Title: Dietary restriction versus ad libitum feeding in small-intestinal crypts of old mice

Old mice were either fed ad libitum or put on a short period of dietary restriction, and small-intestinal crypts were then isolated for label-free proteomics. Reduced food intake lowers insulin and raises fatty-acid oxidation and ketone body production. The mitochondrial enzyme HMGCS2 catalyses the rate-limiting step of ketogenesis, and it is expressed in intestinal stem cells.

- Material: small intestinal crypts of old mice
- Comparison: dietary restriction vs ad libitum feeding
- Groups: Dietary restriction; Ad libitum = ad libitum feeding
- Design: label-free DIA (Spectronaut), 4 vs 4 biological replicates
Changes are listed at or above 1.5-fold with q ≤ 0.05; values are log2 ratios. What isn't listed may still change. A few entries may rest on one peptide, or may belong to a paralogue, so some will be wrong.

Of 5393 proteins compared, 2 were higher and none lower in “Dietary restriction” than in “Ad libitum”.

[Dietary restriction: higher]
gene,description,log2 fold change,consistent replicates
Hmgcs2,"Hydroxymethylglutaryl-CoA synthase, mitochondrial",+2.7,4/4
Cirbp,Cold-inducible RNA-binding protein,+1.4,4/4

HMGCS2, the rate-limiting enzyme of ketone body synthesis, rises most strongly under restriction. The change is largely absent in mice re-fed after restriction. Cold-inducible RNA-binding protein also increases.